## Chlorocebus sabaeus Guided entry of tail-anchored proteins factor 3, ATPase (ASNA1) [A0A0D9R2N3]

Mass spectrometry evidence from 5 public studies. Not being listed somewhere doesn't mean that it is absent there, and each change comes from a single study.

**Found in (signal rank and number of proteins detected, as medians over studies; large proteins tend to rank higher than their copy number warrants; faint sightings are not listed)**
- COS-7 cells — no. 460 of 7900 (1 study)
- Vero E6 cells (Chlorocebus sabaeus with Severe acute respiratory syndrome coronavirus 2) — no. 1400 of 3400 (4 studies, 770 to 1800)
- Vero E6 cells — no. 2000 of 6100 (1 study)